# SCO1153, Acyl-CoA thioesterase 2, Streptomyces coelicolor

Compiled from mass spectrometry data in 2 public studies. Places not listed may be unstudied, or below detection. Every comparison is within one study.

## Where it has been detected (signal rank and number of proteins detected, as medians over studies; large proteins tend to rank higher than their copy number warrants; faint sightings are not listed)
- cultured cells  rank 610 of 1900 (2 studies, 500 to 720)

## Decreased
- strain 2H1I vs wild type — Streptomyces coelicolor colonies grown on SFM agar — 2.1× (n=3)
- strain 9H1A vs wild type — Streptomyces coelicolor colonies grown on SFM agar — 2.2× (n=3)